Homo sapiens ATAD3A – ATPase family AAA domain-containing protein 3A (entries 1 to 247 of 989)

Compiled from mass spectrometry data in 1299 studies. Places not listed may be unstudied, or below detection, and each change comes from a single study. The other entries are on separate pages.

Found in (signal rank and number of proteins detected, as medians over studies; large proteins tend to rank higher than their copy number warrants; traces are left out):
- oocytes: rank 66 of 1900 (1 study)
- patient-derived glioblastoma cells: rank 110 of 4100 (1 study)
- 2-cell embryo: rank 150 of 6100 (1 study)
- Flp-In T-REx 293 cells: rank 190 of 8300 (1 study)
- OV231 cells: rank 190 of 7200 (1 study)
- KM12L4a cells: rank 170 of 5600 (1 study)
- proximal tubular epithelial cells: rank 180 of 6400 (1 study)
- germinal vesicle oocytes: rank 180 of 6000 (1 study)
- bladder cancer cell lines: rank 180 of 4900 (1 study)
- MD55A3 cells: rank 250 of 7700 (1 study)
- PEO1 cells: rank 230 of 6300 (1 study)
- Merkel cell carcinoma xenograft tumor (Homo sapiens with Mus musculus): rank 310 of 11000 (1 study)
- SW480 and SW620 cells: rank 180 of 3700 (1 study)
- SF188 cells: rank 170 of 2800 (1 study)
- N/TERT-1 keratinocytes: rank 300 of 6900 (1 study)
- acute myeloid leukemia cells: rank 240 of 4300 (1 study)
- LNCaP AI cells: rank 300 of 6700 (1 study)
- HEK293 Flp-In cells: rank 350 of 8400 (1 study)
- cultured cancer cells: rank 350 of 8300 (1 study)
- valve interstitial cells: rank 340 of 7600 (1 study)
- RC-K8 cells: rank 360 of 7800 (1 study)
- JJN-3 cells: rank 390 of 8400 (1 study)
- VM-Cub-1 cells: rank 210 of 2400 (1 study)
- TEX cells: rank 350 of 6800 (1 study)
- Expi293F cells: rank 250 of 3400 (1 study)
- GP2d cells: rank 350 of 6200 (1 study)
- TIG-3 cells: rank 370 of 6700 (1 study)
- myospheres: rank 230 of 2500 (1 study)
- OCI-Ly1 cells: rank 410 of 7900 (1 study)
- prostate tumor orthograft (Homo sapiens with Mus musculus): rank 250 of 3000 (1 study)
- SW1710 cells: rank 230 of 2500 (1 study)
- HEL92.1.7 cells: rank 360 of 5800 (1 study)
- iPSC-derived cardioids: rank 320 of 4600 (1 study)
- PLB-985 cells: rank 360 of 5900 (1 study)
- Kasumi-1 cells: rank 360 of 5900 (1 study)
- differentiated neural progenitor cells: rank 360 of 5900 (1 study)
- urothelial tumor cells: rank 290 of 3700 (1 study)
- urothelial tumoroids: rank 310 of 3800 (1 study)
- SK-MEL-28 cells: rank 420 of 7000 (2 studies, 150 to 700)
- blastocyst: rank 390 of 5800 (1 study)
- SU.86.86 cells: rank 460 of 7900 (1 study)
- hepatic stellate cells: rank 430 of 6400 (1 study)
- liver sinusoidal endothelial cells: rank 450 of 6800 (1 study)
- JeKo-1 cells: rank 400 of 5500 (1 study)
- UT-7 cells: rank 420 of 5900 (1 study)
- kidney tubular epithelial cells: rank 520 of 9200 (1 study)
- MOLT-4 cells: rank 420 of 5600 (2 studies, 270 to 560)
- BT-549 cells: rank 480 of 7000 (3 studies, 190 to 1700)
- KYSE-270 cells: rank 520 of 8300 (1 study)
- HBLAK cells: rank 280 of 2400 (1 study)
- prefrontal cortex: rank 530 of 8500 (1 study)
- Ewing sarcoma cells: rank 500 of 7300 (1 study)
- NCI-H929 cells: rank 550 of 8500 (1 study)
- H4 cells: rank 430 of 5100 (1 study)
- 143B cells: rank 410 of 4500 (1 study)
- NALM-6 cells: rank 550 of 8100 (1 study)
- GSC456 glioblastoma stem cells: rank 520 of 7000 (1 study)
- KBM-7 cells: rank 540 of 7500 (1 study)
- BT-20 cells: rank 560 of 8100 (1 study)
- LNCaP-abl cells: rank 270 of 1900 (1 study)
- tumor pericytes: rank 470 of 5600 (1 study)
- cortical organoids: rank 440 of 4900 (4 studies, 250 to 1900)
- lentoid bodies: rank 590 of 8700 (1 study)
- KMS-34 cells: rank 440 of 4700 (1 study)
- RPMI-8226 cells: rank 460 of 4900 (3 studies, 400 to 670)
- OV81.2 cells: rank 560 of 7200 (1 study)
- OVCAR-3 cells: rank 610 of 8700 (2 studies, 310 to 920)
- AC16 cells: rank 530 of 6500 (2 studies, 270 to 790)
- VCaP cells: rank 530 of 6300 (2 studies, 310 to 750)
- OKF6/TERT1 cells: rank 430 of 4100 (1 study)
- SaOS-2 cells: rank 490 of 5400 (2 studies, 480 to 510)
- occipital artery: rank 440 of 4200 (1 study)
- KG-1 cells: rank 530 of 6000 (1 study)
- NCI-H660 cells: rank 670 of 9500 (1 study)
- iPSC-derived cardiac cells: rank 570 of 6800 (1 study)
- H441 cells: rank 600 of 7600 (3 studies, 290 to 660)
- HLE-B3 cells: rank 470 of 4600 (1 study)
- liver spheroids: rank 420 of 3700 (2 studies, 410 to 440)
- MFM223 and MDA-MB-231 cells: rank 580 of 6900 (1 study)
- MEG-01 cells: rank 600 of 7300 (2 studies, 430 to 770)
- entorhinal cortex: rank 490 of 4800 (1 study)
- RH36 cells: rank 470 of 4300 (1 study)
- UPMD2 cells: rank 400 of 3200 (1 study)
- trophectoderm-like cells: rank 670 of 8600 (1 study)
- SIG-M5 cells: rank 550 of 5800 (1 study)
- GAMG cells: rank 610 of 7000 (2 studies, 390 to 830)
- PC-3 cells: rank 560 of 5800 (10 studies, middle half 430 to 720)
- MM6 cells: rank 560 of 5900 (1 study)
- testis: rank 560 of 5700 (1 study)
- MV4-11 cells: rank 610 of 6700 (5 studies, 520 to 760)
- NCI-H1568 cells: rank 630 of 7200 (1 study)
- PL-21 cells: rank 570 of 5700 (1 study)
- 1321N1 cells: rank 780 of 11000 (1 study)
- ME-1 cells: rank 570 of 5800 (1 study)
- MRC-5 cells (Homo sapiens with Simian adenovirus Y25 with Severe acute respiratory syndrome coronavirus 2): rank 580 of 5900 (1 study)
- prostate cancer cells: rank 500 of 4500 (4 studies, 300 to 850)
- U-87 MG cells: rank 540 of 5200 (4 studies, 300 to 960)
- OCI-AML5 cells: rank 580 of 5900 (1 study)
- K562 cells: rank 580 of 5900 (24 studies, middle half 400 to 910)
- HMC3 cells: rank 680 of 8100 (2 studies, 420 to 930)
- LUHMES cells: rank 520 of 4700 (2 studies, 490 to 550)
- Burkitt lymphoma tumor: rank 530 of 4900 (1 study)
- enteroids: rank 610 of 6300 (1 study)
- iPSC-derived myoblasts: rank 580 of 5700 (1 study)
- KCNR cells: rank 720 of 8700 (1 study)
- Ewing sarcoma xenograft tumors (Homo sapiens with Mus musculus): rank 580 of 5600 (1 study)
- SiHa cells (Homo sapiens with Human papillomavirus type 16): rank 490 of 3900 (1 study)
- C3A cells: rank 460 of 3400 (1 study)
- T-REx-293 cells: rank 660 of 7100 (2 studies, 570 to 760)
- LNCaP cells: rank 610 of 6000 (7 studies, 330 to 850)
- OECM-1 cells: rank 640 of 6700 (1 study)
- KM12 cells: rank 590 of 5500 (2 studies, 160 to 1000)
- luminal progenitor cells: rank 610 of 5800 (1 study)
- iPSC-derived cardiomyocytes: rank 620 of 6000 (7 studies, 390 to 1900)
- Mast97 cells: rank 750 of 8700 (1 study)
- HEK293 cells: rank 620 of 5900 (47 studies, middle half 480 to 820)
- hCMEC/D3 cells: rank 610 of 5500 (2 studies, 540 to 680)
- T-ALL cells: rank 570 of 4800 (2 studies, 390 to 740)
- RKO cells: rank 610 of 5600 (8 studies, middle half 370 to 840)
- SD-1 cells: rank 620 of 5700 (1 study)
- Mono-Mac-6 cells: rank 640 of 6000 (1 study)
- iPSC-derived astrocytes (Homo sapiens with JC polyomavirus): rank 720 of 7600 (1 study)
- CD34+ hematopoietic stem/progenitor cells: rank 700 of 7000 (1 study)
- Ramos cells: rank 620 of 5500 (4 studies, 48 to 1500)
- CD4+ CAR-T cells: rank 600 of 5100 (1 study)
- D283 Med cells: rank 830 of 9600 (1 study)
- A375 cells: rank 650 of 5900 (14 studies, middle half 540 to 890)
- RD cells: rank 750 of 7700 (2 studies, 660 to 830)
- temporal artery: rank 550 of 4200 (1 study)
- induced hepatocytes: rank 650 of 5900 (1 study)
- ML-2 cells: rank 650 of 5800 (1 study)
- A2780 cells: rank 670 of 6100 (4 studies, 310 to 1600)
- anterior lens capsule: rank 630 of 5500 (1 study)
- SW480 cells: rank 700 of 6700 (8 studies, middle half 560 to 940)
- cholangiocytes: rank 740 of 7500 (1 study)
- SKM-1 cells: rank 660 of 6000 (1 study)
- HFF-1 cells (Homo sapiens with Human betaherpesvirus 5): rank 610 of 5100 (1 study)
- 451Lu cells: rank 550 of 4000 (1 study)
- HT-29 cells: rank 740 of 7100 (6 studies, 400 to 1600)
- midbrain organoids: rank 690 of 6300 (1 study)
- EOL-1 cells: rank 670 of 5900 (1 study)
- Huh7 cells (Homo sapiens with MERS coronavirus): rank 740 of 6900 (1 study)
- AC16 cells (Homo sapiens with Severe acute respiratory syndrome coronavirus 2): rank 590 of 4400 (1 study)
- retinal pigment epithelium: rank 760 of 7100 (1 study)
- DKFZ-BT66 cells: rank 680 of 5700 (1 study)
- NCH82 cells: rank 460 of 2600 (1 study)
- hESC-derived organoids: rank 760 of 7200 (1 study)
- brain microvascular endothelial cells: rank 630 of 4900 (5 studies, 440 to 760)
- skin tumor: rank 730 of 6500 (1 study)
- MAST109 cells: rank 850 of 8700 (1 study)
- HCT116 cells: rank 670 of 5400 (32 studies, middle half 490 to 960)
- A375R cells: rank 690 of 5600 (1 study)
- A549-ACE2 cells (Homo sapiens with Severe acute respiratory syndrome coronavirus 2): rank 700 of 5700 (2 studies, 530 to 870)
- MKN45 cells: rank 460 of 2400 (1 study)
- T2 cells: rank 640 of 4700 (1 study)
- nasal epithelium ALI culture (Homo sapiens with Severe acute respiratory syndrome coronavirus 2): rank 620 of 4300 (1 study)
- MelJuSo cells: rank 670 of 5000 (2 studies, 510 to 820)
- stem cell-derived cerebral organoids: rank 700 of 5600 (1 study)
- endothelial cells: rank 490 of 2700 (2 studies, 320 to 660)
- dermal lymphatic endothelial cells: rank 640 of 4600 (1 study)
- UPMM2 cells: rank 520 of 3000 (1 study)
- RS4;11 cells: rank 730 of 5800 (1 study)
- HEL cells: rank 710 of 5500 (1 study)
- internal thoracic artery endothelial cells: rank 520 of 3000 (1 study)
- kidney cortex: rank 750 of 6200 (1 study)
- A549-ACE2 cells: rank 720 of 5700 (2 studies, 530 to 910)
- Hs 766T cells: rank 500 of 2700 (1 study)
- diffuse intrinsic pontine glioma cells: rank 490 of 2600 (1 study)
- nasal epithelium ALI culture: rank 640 of 4300 (1 study)
- HL-60 cells: rank 600 of 3800 (5 studies, 180 to 930)
- A431 cells: rank 860 of 7900 (3 studies, 620 to 1200)
- cardiac organoids: rank 690 of 5000 (2 studies, 670 to 700)
- BE(2)-C cells: rank 720 of 5400 (2 studies, 470 to 970)
- 1411H cells: rank 450 of 2100 (1 study)
- breast cell lines: rank 480 of 2300 (1 study)
- 22Rv1 cells: rank 700 of 5100 (9 studies, middle half 580 to 1000)
- SCC-25 cells: rank 560 of 3300 (1 study)
- SCC13 cells: rank 660 of 4400 (1 study)
- peripheral blood AML blasts: rank 740 of 5500 (1 study)
- TT cells: rank 900 of 8100 (1 study)
- astrocytes: rank 630 of 4000 (3 studies, 580 to 1100)
- peripheral blood leukemia cells: rank 750 of 5600 (3 studies, 680 to 910)
- SKOV3-IP1 cells: rank 800 of 6300 (1 study)
- coronary artery endothelial cells: rank 700 of 4700 (3 studies, 420 to 1900)
- HaCaT cells: rank 770 of 5800 (5 studies, 560 to 2600)
- right atrium: rank 730 of 5200 (2 studies, 590 to 880)
- iPSC-derived microglia: rank 820 of 6500 (3 studies, 650 to 840)
- pancreatic islets: rank 780 of 5800 (2 studies, 460 to 1100)
- iPSC-derived dopaminergic neurons: rank 950 of 8800 (1 study)
- adipocytes: rank 620 of 3700 (2 studies, 400 to 840)
- imBMEP-A cells: rank 610 of 3500 (1 study)
- Ishikawa cells: rank 760 of 5400 (2 studies, 300 to 1200)
- CD8+ CAR-T cells: rank 820 of 6400 (1 study)
- pluripotent stem cells: rank 780 of 5600 (1 study)
- UPMM3 cells: rank 590 of 3200 (1 study)
- lymphoblastoid cells: rank 630 of 3600 (2 studies, 370 to 890)
- SGBS preadipocytes: rank 540 of 2600 (1 study)
- KG-1a cells: rank 810 of 6000 (1 study)
- HEK293T cells: rank 760 of 5300 (46 studies, middle half 480 to 930)
- SW620 cells: rank 750 of 5000 (6 studies, 270 to 1700)
- DKFZ-BT40 cells: rank 790 of 5600 (1 study)
- CD4+ T cells: rank 760 of 5200 (4 studies, 200 to 1400)
- bile duct: rank 720 of 4600 (1 study)
- VL-17A cells: rank 830 of 6100 (1 study)
- SH-SY5Y cells: rank 900 of 7100 (15 studies, middle half 720 to 1200)
- hTERT-BJ-5ta fibroblasts: rank 510 of 2300 (1 study)
- HepG2 cells: rank 820 of 5800 (21 studies, middle half 680 to 1400)
- SK-N-SH cells (Homo sapiens with Severe acute respiratory syndrome coronavirus 2): rank 730 of 4600 (1 study)
- BJ-5ta cells: rank 870 of 6400 (1 study)
- MOLM-13 cells: rank 760 of 4800 (4 studies, 580 to 1300)
- HUVEC-CS cells: rank 840 of 5900 (1 study)
- 293T cells (Homo sapiens with Severe acute respiratory syndrome coronavirus 2): rank 950 of 7600 (1 study)
- gastric cancer cell lines: rank 950 of 7500 (1 study)
- RERF-LC-KJ cells: rank 630 of 3300 (1 study)
- HSC-6 cells: rank 630 of 3200 (1 study)
- Huh7 cells (Homo sapiens with Dengue virus): rank 480 of 1800 (1 study)
- SUIT-2.028 cells: rank 470 of 1700 (1 study)
- Capan-2 cells: rank 680 of 3700 (2 studies, 560 to 790)
- Huh7 cells: rank 930 of 6900 (13 studies, middle half 700 to 1400)
- LS1034 cells: rank 1000 of 7900 (1 study)
- Flp-In 293 cells: rank 990 of 7700 (1 study)
- SEM cells: rank 1000 of 8100 (1 study)
- A549 cells (Homo sapiens with Influenza A virus): rank 1000 of 8600 (3 studies, 680 to 2400)
- HCCLM3 cells: rank 860 of 5800 (1 study)
- ReN-derived astrocytes: rank 550 of 2300 (1 study)
- temporal cortex: rank 790 of 4800 (2 studies, 740 to 840)
- prostate cancer organoids: rank 960 of 7100 (1 study)
- keratinocytes: rank 740 of 4200 (4 studies, 440 to 940)
- EA.hy926 cells: rank 1000 of 7900 (2 studies, 890 to 1100)
- hippocampal graft (Homo sapiens with Mus musculus): rank 1000 of 7600 (1 study)
- CD34+ bone marrow cells: rank 750 of 4100 (1 study)
- craniopharyngioma: rank 700 of 3600 (1 study)
- WI-38 cells: rank 590 of 2500 (1 study)
- A673 cells: rank 900 of 5900 (2 studies, 410 to 1400)
- SW1463 cells: rank 1100 of 8600 (1 study)
- bone marrow plasma cells: rank 750 of 3900 (1 study)
- BT12 cells: rank 580 of 2400 (1 study)
- medulloblastoma tumor: rank 1100 of 8300 (1 study)
- ovarian carcinoma: rank 800 of 4400 (1 study)
- HBEC3-KT cells: rank 820 of 4600 (1 study)
- kidney organoids: rank 780 of 4200 (1 study)
- SK-MEL-239 cells: rank 820 of 4700 (1 study)
- CuFi-5 cells: rank 730 of 3700 (1 study)
- ABC-1 cells: rank 700 of 3300 (1 study)
- trophectoderm stem cells: rank 660 of 3000 (1 study)
- tumor: rank 960 of 6200 (1 study)
- dermal microvascular endothelial cells: rank 990 of 6700 (2 studies, 880 to 1100)